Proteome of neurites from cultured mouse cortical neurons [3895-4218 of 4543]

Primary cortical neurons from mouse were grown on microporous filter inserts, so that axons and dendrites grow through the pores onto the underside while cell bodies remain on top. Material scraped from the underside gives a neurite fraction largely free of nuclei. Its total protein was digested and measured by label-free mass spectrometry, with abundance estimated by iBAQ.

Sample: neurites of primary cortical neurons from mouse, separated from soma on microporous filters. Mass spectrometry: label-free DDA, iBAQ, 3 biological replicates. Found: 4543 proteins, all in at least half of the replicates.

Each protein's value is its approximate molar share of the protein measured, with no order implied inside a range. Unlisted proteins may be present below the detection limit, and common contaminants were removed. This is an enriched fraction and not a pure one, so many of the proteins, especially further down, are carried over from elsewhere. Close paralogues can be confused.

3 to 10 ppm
gene name	accession	protein name
Aamp	Q3TJ22	Angio-associated migratory cell protein
Abcc8	B2RUS7	ATP-binding cassette sub-family C member 8
Adgrl2	Q8JZZ7	Adhesion G protein-coupled receptor L2
Ago2	Q8CJG0	Protein argonaute-2
Amdhd2	Q8JZV7	N-acetylglucosamine-6-phosphate deacetylase
Anapc1	P53995	Anaphase-promoting complex subunit 1
Arpc1b	Q9WV32	Actin-related protein 2/3 complex subunit 1B
Bltp1	A2AAE1	Bridge-like lipid transfer protein family member 1
Bltp3a	B2KF50	Bridge-like lipid transfer protein family member 3A
C1ql3	Q9ESN4	Complement C1q-like protein 3
Cacng7	P62956	Voltage-dependent calcium channel gamma-7 subunit
Capn7	Q9R1S8	Calpain-7
Cd151	O35566	CD151 antigen
Clic1	Q9Z1Q5	Chloride intracellular channel protein 1
Col1a1	P11087	Collagen alpha-1(I) chain
Coq5	Q9CXI0	2-methoxy-6-polyprenyl-1,4-benzoquinol methylase, mitochondrial
Cpd	O89001	Carboxypeptidase D
D17h6s53e	Q9Z1R4	Uncharacterized protein C6orf47 homolog
Decr2	Q9WV68	Peroxisomal 2,4-dienoyl-CoA reductase [(3E)-enoyl-CoA-producing]
Dop1b	Q3UHQ6	Protein DOP1B
Dvl3	Q61062	Segment polarity protein dishevelled homolog DVL-3
Elp5	Q99L85	Elongator complex protein 5
Emc10	Q3TAS6	ER membrane protein complex subunit 10
Epha5	Q60629	Ephrin type-A receptor 5
Ephb3	P54754	Ephrin type-B receptor 3
Fnbp1	Q80TY0	Formin-binding protein 1
Gns	Q8BFR4	N-acetylglucosamine-6-sulfatase
Golga3	P55937	Golgin subfamily A member 3
Gpat4	Q8K2C8	Glycerol-3-phosphate acyltransferase 4
Gstm7/Gstm2	Q80W21	Glutathione S-transferase Mu 7
Hdac5	Q9Z2V6	Histone deacetylase 5
Hook1	Q8BIL5	Protein Hook homolog 1
Hs3st1	O35310	Heparan sulfate glucosamine 3-O-sulfotransferase 1
Hspa14	Q99M31	Heat shock 70 kDa protein 14
Itga3	Q62470	Integrin alpha-3
Jakmip3	Q5DTN8	Janus kinase and microtubule-interacting protein 3
Kbtbd2	G3X9X1	Kelch repeat and BTB domain-containing protein 2
Kcna6	Q61923	Potassium voltage-gated channel subfamily A member 6
Kctd5	Q8VC57	BTB/POZ domain-containing protein KCTD5
Kif3c	O35066	Kinesin-like protein KIF3C
Lancl3	Q8CD19	LanC-like protein 3
Lrfn2	Q80TG9	Leucine-rich repeat and fibronectin type-III domain-containing protein 2
Map3k4	O08648	Mitogen-activated protein kinase kinase kinase 4
Map4k3	Q99JP0	Mitogen-activated protein kinase kinase kinase kinase 3
Nectin2	P32507	Nectin-2
Ngly1	Q9JI78	Peptide-N(4)-(N-acetyl-beta-glucosaminyl)asparagine amidase
Pcdhgc5	Q91XW9	Protocadherin gamma-C5
Pdzd8	B9EJ80	PDZ domain-containing protein 8
Pi4kb	Q8BKC8	Phosphatidylinositol 4-kinase beta
Pnpt1	Q8K1R3	Polyribonucleotide nucleotidyltransferase 1, mitochondrial
Ppp1r3f	Q9JIG4	Protein phosphatase 1 regulatory subunit 3F
Ptpre	P49446	Receptor-type tyrosine-protein phosphatase epsilon
Ptprf	A2A8L5	Receptor-type tyrosine-protein phosphatase F
Pus7	Q91VU7	Pseudouridylate synthase 7 homolog
Rasgef1a	A6H650	RasGEF domain family, member 1A
Rnf157	Q3TEL6	E3 ubiquitin ligase Rnf157
Rnf2	Q9CQJ4	E3 ubiquitin-protein ligase RING2
Scaper	B2RXS3	S phase cyclin A-associated protein in the ER
Sidt1	Q6AXF6	SID1 transmembrane family member 1
Sik2	Q8CFH6	Serine/threonine-protein kinase SIK2
Sirt3	Q8R104	NAD-dependent protein deacetylase sirtuin-3
Skic2	Q6NZR5	Superkiller complex protein 2
Slc37a4	Q9D1F9	Solute carrier family 37 (Glucose-6-phosphate transporter), member 4
Sorcs3	Q8VI51	VPS10 domain-containing receptor SorCS3
Spryd3	E9Q9B3	SPRY domain containing 3
Spryd7	Q3TFQ1	SPRY domain-containing protein 7
Sulf2	Q8CFG0	Extracellular sulfatase Sulf-2
Tbc1d5	Q80XQ2	TBC1 domain family member 5
Tcf25	Q8R3L2	Ribosome quality control complex subunit TCF25
Tmem120a	Q8C1E7	Transmembrane protein 120A
Tmem245	B1AZA5	Transmembrane protein 245
Tmem70	Q921N7	Transmembrane protein 70, mitochondrial
Tmem97	Q8VD00	Sigma intracellular receptor 2
Top3b	Q9Z321	DNA topoisomerase 3-beta-1
Txlng	Q8BHN1	Gamma-taxilin
Upf2	A2AT37	Regulator of nonsense transcripts 2
Usp10	P52479	Ubiquitin carboxyl-terminal hydrolase 10
Usp22	Q5DU02	Ubiquitin carboxyl-terminal hydrolase 22
Usp48	Q3V0C5	Ubiquitin carboxyl-terminal hydrolase 48
Vcam1	P29533	Vascular cell adhesion protein 1
Vldlr	P98156	Very low-density lipoprotein receptor
Vps13d	B1ART1	Vacuolar protein sorting 13D
Washc2	Q6PGL7	WASH complex subunit 2
Wwox	Q91WL8	WW domain-containing oxidoreductase
Yars2	Q8BYL4	Tyrosine--tRNA ligase, mitochondrial
Zfp334	A2A4U6	Zinc finger protein 334
Znfx1	Q8R151	NFX1-type zinc finger-containing protein 1

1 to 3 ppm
gene name	accession	description
Abca5	Q8K448	Cholesterol transporter ABCA5
Abcg1	Q64343	ATP-binding cassette sub-family G member 1
Acox1	Q9R0H0	Peroxisomal acyl-coenzyme A oxidase 1
Acox3	Q9EPL9	Peroxisomal acyl-coenzyme A oxidase 3
Adam15	O88839	Disintegrin and metalloproteinase domain-containing protein 15
Adam9	Q61072	Disintegrin and metalloproteinase domain-containing protein 9
Adcy6	Q01341	Adenylate cyclase type 6
Adgrg1	Q8K209	Adhesion G-protein coupled receptor G1
Adpgk	Q8VDL4	ADP-dependent glucokinase
Afg1l	Q3V384	AFG1-like ATPase
Ago1	Q8CJG1	Protein argonaute-1
Aldh1l1	Q8R0Y6	Cytosolic 10-formyltetrahydrofolate dehydrogenase
Amn1	B8JKV0	Protein AMN1 homolog
Ankib1	Q6ZPS6	Ankyrin repeat and IBR domain-containing protein 1
Ankrd34b	Q3UUF8	Ankyrin repeat domain-containing protein 34B
Anks1a	P59672	Ankyrin repeat and SAM domain-containing protein 1A
Ano10	Q8BH79	Anoctamin-10
Anxa11	P97384	Annexin A11
Arhgef26	D3YYY8	Rho guanine nucleotide exchange factor 26
Arid1a	A2BH40	AT-rich interactive domain-containing protein 1A
Arpin	Q9D0A3	Arpin
Arrb2	Q91YI4	Beta-arrestin-2
Ascc3	E9PZJ8	Activating signal cointegrator 1 complex subunit 3
Atg2a	Q6P4T0	Autophagy-related protein 2 homolog A
Atp11c	Q9QZW0	Phospholipid-transporting ATPase 11C
Atp2b3	Q0VF55	Calcium-transporting ATPase
Atp8a1	A0A0M3HEP7	Phospholipid-transporting ATPase
Atpaf1	Q811I0	ATP synthase mitochondrial F1 complex assembly factor 1
Atxn2	O70305	Ataxin-2
Cars2	Q8BYM8	Probable cysteine--tRNA ligase, mitochondrial
Cct6b	Q61390	T-complex protein 1 subunit zeta-2
Cdk20	Q9JHU3	Cyclin-dependent kinase 20
Cdk5rap3	Q99LM2	CDK5 regulatory subunit-associated protein 3
Celsr2	Q9R0M0	Cadherin EGF LAG seven-pass G-type receptor 2
Cep290	Q6A078	Centrosomal protein of 290 kDa
Cit	P49025	Citron Rho-interacting kinase
Clptm1l	Q8BXA5	Lipid scramblase CLPTM1L
Clstn2	Q9ER65	Calsyntenin-2
Cnpy4	Q8BQ47	Protein canopy homolog 4
Col18a1	P39061	Collagen alpha-1(XVIII) chain
Csmd2	V9GX34	CUB and Sushi multiple domains 2
Csmd3	Q80T79	CUB and sushi domain-containing protein 3
Ctnnd1	P30999	Catenin delta-1
Ctsa	P16675	Lysosomal protective protein
Ctsf	Q9R013	Cathepsin F
Dact3	Q0PHV7	Dapper homolog 3
Dagla	Q6WQJ1	Diacylglycerol lipase-alpha
Dapk1	Q80YE7	Death-associated protein kinase 1
Dcaf8	Q8N7N5	DDB1- and CUL4-associated factor 8
Dclk2	A0A0A6YX71	Serine/threonine-protein kinase DCLK2
Dctpp1	Q9QY93	dCTP pyrophosphatase 1
Ddx25	Q9QY15	ATP-dependent RNA helicase DDX25
Ddx3x/D1Pas1	Q62167	ATP-dependent RNA helicase DDX3X
Dennd4b	Q3U1Y4	DENN domain-containing protein 4B
Dhrs7	Q9CXR1	Dehydrogenase/reductase SDR family member 7
Dhx30	Q99PU8	ATP-dependent RNA helicase DHX30
Dipk1b	Q99ML4	Divergent protein kinase domain 1B
Dnmt1	P13864	DNA (cytosine-5)-methyltransferase 1
Dtymk	P97930	Thymidylate kinase
Eef1d	A0A0R4J1E2	Elongation factor 1-delta
Elac2	Q80Y81	Zinc phosphodiesterase ELAC protein 2
Elapor2	Q3UZV7	Endosome/lysosome-associated apoptosis and autophagy regulator family member 2
Eln	P54320	Elastin
Epb41l3	Q9WV92	Band 4.1-like protein 3
Epha3	P29319	Ephrin type-A receptor 3
Erbb4	Q61527	Receptor tyrosine-protein kinase erbB-4
Erc2	Q3UHT7	ELKS/RAB6-interacting/CAST family member 2
Erlec1	Q8VEH8	Endoplasmic reticulum lectin 1
Ermp1	Q3UVK0	Endoplasmic reticulum metallopeptidase 1
Exd2	Q8VEG4	Exonuclease 3'-5' domain-containing protein 2
Extl2	Q9ES89	Exostosin-like 2
Fam120b	Q6RI63	Constitutive coactivator of peroxisome proliferator-activated receptor gamma
Fbxo22	Q78JE5	F-box only protein 22
Fgd1	P52734	FYVE, RhoGEF and PH domain-containing protein 1
Fhl2	O70433	Four and a half LIM domains protein 2
Fig4	Q91WF7	Polyphosphoinositide phosphatase
Flna	Q8BTM8	Filamin-A
Flrt3	Q8BGT1	Leucine-rich repeat transmembrane protein FLRT3
Focad	A2AKG8	Focadhesin
Frg1	P97376	Protein FRG1
Fry	E9Q8I9	Protein furry homolog
Fut11	Q8BHC9	GDP-fucose protein O-fucosyltransferase 4
Gabrb2	P63137	Gamma-aminobutyric acid receptor subunit beta-2
Gal3st3	P61315	Galactose-3-O-sulfotransferase 3
Galnt16	Q9JJ61	Polypeptide N-acetylgalactosaminyltransferase 16
Gfm2	Q8R2Q4	Ribosome-releasing factor 2, mitochondrial
Gnpat	P98192	Dihydroxyacetone phosphate acyltransferase
Golga2	Q921M4	Golgin subfamily A member 2
Gpr162	Q3UN16	Probable G-protein coupled receptor 162
Gprasp2	Q8BUY8	G-protein coupled receptor-associated sorting protein 2
Hars2	Q99KK9	Histidine--tRNA ligase, mitochondrial
Hdac9	Q99N13	Histone deacetylase 9
Herc2	Q4U2R1	E3 ubiquitin-protein ligase HERC2
Hs2st1	Q8R3H7	Heparan sulfate 2-O-sulfotransferase 1
Hscb	Q8K3A0	Iron-sulfur cluster co-chaperone protein HscB
Hydin	Q80W93	Hydrocephalus-inducing protein
Ikbkb	O88351	Inhibitor of nuclear factor kappa-B kinase subunit beta
Il1rap	Q61730	Interleukin-1 receptor accessory protein
Ipo13	Q8K0C1	Importin-13
Iqgap2	Q3UQ44	Ras GTPase-activating-like protein IQGAP2
Iqsec1	Q8R0S2	IQ motif and SEC7 domain-containing protein 1
Kcnd1	Q03719	A-type voltage-gated potassium channel KCND1
Kcnj6	P48542	G protein-activated inward rectifier potassium channel 2
Kctd7	Q8BJK1	BTB/POZ domain-containing protein KCTD7
Kdm4b	Q91VY5	Lysine-specific demethylase 4B
Klhl3	E0CZ16	Kelch-like protein 3
Lipe	P54310	Hormone-sensitive lipase
Lmln	Q8BMN4	Leishmanolysin-like peptidase
Lsm14a	Q8K2F8	Protein LSM14 homolog A
Luc7l3	Q5SUF2	Luc7-like protein 3
Lzts1	P60853	Leucine zipper putative tumor suppressor 1
Map3k5	O35099	Mitogen-activated protein kinase kinase kinase 5
Map7	O88735	Ensconsin
Map9	Q3TRR0	Microtubule-associated protein 9
Mapk8ip2	Q9ERE9	C-Jun-amino-terminal kinase-interacting protein 2
Matcap1	Q810A5	Microtubule-associated tyrosine carboxypeptidase 1
Mdm4	O35618	Protein Mdm4
Mipep	A6H611	Mitochondrial intermediate peptidase
Mlycd	Q99J39	Malonyl-CoA decarboxylase, mitochondrial
Mmp17	Q9R0S3	Matrix metalloproteinase-17
Mmut	P16332	Methylmalonyl-CoA mutase, mitochondrial
Mogs	Q80UM7	Mannosyl-oligosaccharide glucosidase
Mrpl14	Q9D1I6	Large ribosomal subunit protein uL14m
Mrps15	Q9DC71	Small ribosomal subunit protein uS15m
Mrps31	Q61733	Small ribosomal subunit protein mS31
Mterf2	Q8BKY8	Transcription termination factor 2, mitochondrial
Mtif2	Q91YJ5	Translation initiation factor IF-2, mitochondrial
Mtmr3	Q8K296	Phosphatidylinositol-3,5-bisphosphate 3-phosphatase MTMR3
Mtpap	Q9D0D3	Poly(A) RNA polymerase, mitochondrial
Mtus2	Q3UHD3	Microtubule-associated tumor suppressor candidate 2 homolog
Ncln	Q8VCM8	BOS complex subunit NCLN
Nfyc	P70353	Nuclear transcription factor Y subunit gamma
Ngfr	Q9Z0W1	Tumor necrosis factor receptor superfamily member 16
Nhlrc2	Q8BZW8	NHL repeat-containing protein 2
Noc3l	Q8VI84	Nucleolar complex protein 3 homolog
Nrxn2	E9Q7X7	Neurexin-2
Nucb2	P81117	Nucleobindin-2
Numb	Q9QZS3	Protein numb homolog
Nup54	Q8BTS4	Nuclear pore complex protein Nup54
Nxf1	Q99JX7	Nuclear RNA export factor 1
Osbpl3	Q9DBS9	Oxysterol-binding protein-related protein 3
Palm3	A2TJV2	Paralemmin-3
Pars2	Q8CFI5	Probable proline--tRNA ligase, mitochondrial
Pcdhgb6	Q91XX4	Protocadherin gamma B6
Pcdhgc4	Q91XX0	Protocadherin gamma C4
Pcid2	Q8BFV2	PCI domain-containing protein 2
Pck2	Q8BH04	Phosphoenolpyruvate carboxykinase [GTP], mitochondrial
Pdk2	Q9JK42	[Pyruvate dehydrogenase (acetyl-transferring)] kinase isozyme 2, mitochondrial
Pdxdc1	Q99K01	Pyridoxal-dependent decarboxylase domain-containing protein 1
Pex6	Q99LC9	Peroxisomal ATPase PEX6
Pfkfb2	P70265	6-phosphofructo-2-kinase/fructose-2,6-bisphosphatase 2
Pigt	Q8BXQ2	GPI-anchor transamidase component PIGT
Pik3cd	O35904	Phosphatidylinositol 4,5-bisphosphate 3-kinase catalytic subunit delta isoform
Pik3r2	O08908	Phosphatidylinositol 3-kinase regulatory subunit beta
Pikfyve	Q9Z1T6	1-phosphatidylinositol 3-phosphate 5-kinase
Pja2	Q80U04	E3 ubiquitin-protein ligase Praja-2
Pla2g4e	Q50L42	Cytosolic phospholipase A2 epsilon
Plekha1	Q8BUL6	Pleckstrin homology domain-containing family A member 1
Ppfia2	Q8BSS9	Liprin-alpha-2
Ppp1r13b	Q62415	Apoptosis-stimulating of p53 protein 1
Ppp1r13l	Q5I1X5	RelA-associated inhibitor
Prrc2c	Q3TLH4	Protein PRRC2C
Psme3	P61290	Proteasome activator complex subunit 3
Ptprg	Q05909	Receptor-type tyrosine-protein phosphatase gamma
Ptprt	Q99M80	Receptor-type tyrosine-protein phosphatase T
Pygl	Q9ET01	Glycogen phosphorylase, liver form
Qtrt2	B8ZXI1	Queuine tRNA-ribosyltransferase accessory subunit 2
Rbm12b2/Rbm12b1	Q66JV4	RNA-binding protein 12B-B
Rbm25	B2RY56	RNA-binding protein 25
Rgs12	Q8CGE9	Regulator of G-protein signaling 12
Rilpl1	Q9JJC6	RILP-like protein 1
Rps6ka2	Q9WUT3	Ribosomal protein S6 kinase alpha-2
Saal1	Q9D2C2	Protein SAAL1
Sac3d1	A6H687	SAC3 domain-containing protein 1
Scyl3	Q9DBQ7	Protein-associating with the carboxyl-terminal domain of ezrin
Sdk2	Q6V4S5	Protein sidekick-2
Sec23ip	Q6NZC7	SEC23-interacting protein
Seh1l	Q8R2U0	Nucleoporin SEH1
Sema3a	O08665	Semaphorin-3A
Sephs1	Q8BH69	Selenide, water dikinase 1
Sez6l	Q6P1D5	Seizure 6-like protein
Sf3b3	Q921M3	Splicing factor 3B subunit 3
Sh2d3c	Q9QZS8	SH2 domain-containing protein 3C
Sh3bp4	Q921I6	SH3 domain-binding protein 4
Skic3	F8VPK0	Superkiller complex protein 3
Slc25a16	Q8C0K5	Solute carrier family 25 member 16
Slc2a8	Q9JIF3	Solute carrier family 2, facilitated glucose transporter member 8
Slc38a7	Q8BWH0	Sodium-coupled neutral amino acid transporter 7
Slc5a3	Q9JKZ2	Sodium/myo-inositol cotransporter
Smcr8	Q3UMB5	Guanine nucleotide exchange protein SMCR8
Smg1	Q8BKX6	Serine/threonine-protein kinase SMG1
Smpd2	O70572	Sphingomyelin phosphodiesterase 2
Smyd3	Q9CWR2	Histone-lysine N-methyltransferase SMYD3
Snrnp200	Q6P4T2	U5 small nuclear ribonucleoprotein 200 kDa helicase
Snupn	Q80W37	Snurportin-1
Snx18	Q91ZR2	Sorting nexin-18
Sorbs2	Q3UTJ2	Sorbin and SH3 domain-containing protein 2
Spata2	Q8K004	Spermatogenesis-associated protein 2
Srp72	F8VQC1	Signal recognition particle subunit SRP72
Sugp2	Q8CH09	SURP and G-patch domain-containing protein 2
Swap70	Q6A028	Switch-associated protein 70
Sympk	Q80X82	Symplekin
Syne1	Q6ZWR6	Nesprin-1
Tagln2	Q9WVA4	Transgelin-2
Tars3	Q8BLY2	Threonine--tRNA ligase 2, cytoplasmic
Tbc1d9b	Q5SVR0	TBC1 domain family member 9B
Tbl2	Q9R099	Transducin beta-like protein 2
Thoc3	Q8VE80	THO complex subunit 3
Tiam1	Q60610	Rho guanine nucleotide exchange factor TIAM1
Tmem121b	Q99MX7	Transmembrane protein 121B
Tmem132e	Q6IEE6	Transmembrane protein 132E
Tmsb15l	Q8C0W0	Thymosin beta 15b like
Tpgs2	Q66JT5	Tubulin polyglutamylase complex subunit 2
Trhde	Q8K093	Thyrotropin-releasing hormone-degrading ectoenzyme
Trim23	Q8BGX0	E3 ubiquitin-protein ligase TRIM23
Trip12	G5E870	E3 ubiquitin-protein ligase TRIP12
Trmt10c	Q3UFY8	tRNA methyltransferase 10 homolog C
Trmt44	Q9D2Q2	Probable tRNA (uracil-O(2)-)-methyltransferase
Trnt1	Q8K1J6	CCA tRNA nucleotidyltransferase 1, mitochondrial
Ttc39b	Q8BYY4	Tetratricopeptide repeat protein 39B
Ttc39c	Q8VE09	Tetratricopeptide repeat protein 39C
Txnrd3	Q99MD6	Thioredoxin reductase 3
Ube2e2/Ube2e3/Ube2e1	Q91W82	Ubiquitin-conjugating enzyme E2 E2
Unc45a	Q99KD5	Protein unc-45 homolog A
Usp11	Q99K46	Ubiquitin carboxyl-terminal hydrolase 11
Usp12	Q9D9M2	Ubiquitin carboxyl-terminal hydrolase 12
Usp20	Q8C6M1	Ubiquitin carboxyl-terminal hydrolase 20
Uvrag	Q8K245	UV radiation resistance-associated protein
Vars2	Q3U2A8	Valine--tRNA ligase, mitochondrial
Vcan	Q62059	Versican core protein
Wdr18	Q4VBE8	WD repeat-containing protein 18
Wdr59	Q8C0M0	GATOR2 complex protein WDR59
Wipf2	Q6PEV3	WAS/WASL-interacting protein family member 2
Xkr7	Q5GH64	XK-related protein 7
Xpo4	Q9ESJ0	Exportin-4
Xrn1	P97789	5'-3' exoribonuclease 1
Znf330	Q922H9	Zinc finger protein 330